# P01801 Ig heavy chain V-III region J606, Mus musculus

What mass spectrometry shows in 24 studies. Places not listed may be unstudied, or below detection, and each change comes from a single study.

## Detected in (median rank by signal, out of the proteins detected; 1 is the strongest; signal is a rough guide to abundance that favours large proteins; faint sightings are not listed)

ascites | #150 of 1500 (2 studies, 140 to 160)
blood plasma | #140 of 630 (6 studies, 100 to 210)
blood serum | #150 of 600 (4 studies, 120 to 300)
bronchoalveolar lavage fluid | #530 of 1900 (2 studies, 390 to 670)
cecal contents (microbial community with Mus musculus) | #820 of 1800 (1 study)
bloodstream-form parasites (Trypanosoma brucei brucei with Mus musculus) | #1500 of 5300 (1 study)
subcutaneous adipose tissue | #2200 of 6200 (2 studies, 1600 to 2900)
visceral adipose tissue | #2500 of 6300 (2 studies, 2100 to 2900)
brown adipose tissue | #3500 of 7900 (1 study)
kidney glomerulus | #3700 of 8800 (1 study)
small intestine | #4500 of 6900 (1 study)

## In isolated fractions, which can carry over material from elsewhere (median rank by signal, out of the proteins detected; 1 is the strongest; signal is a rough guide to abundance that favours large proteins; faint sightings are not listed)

blood serum, extracellular vesicles (Mus musculus with Leishmania infantum) | #44 of 280 (1 study)

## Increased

bleomycin (21 days) vs PBS, in wild type [lung of adult C57BL/6J mice]: 1.7-fold (n=3)
imiquimod with vehicle gel vs vehicle gel only [back skin of adult mice]: 5.6-fold (n=6)

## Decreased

sepsis-associated acute kidney injury vs sepsis without kidney injury, both 24 h after LPS [kidney of adult male C57BL/6 mice]: 11-fold (n=6)
Adh5 knockout vs wild type, both bleomycin-treated [lung of adult C57BL/6J mice]: 1.6-fold (n=3)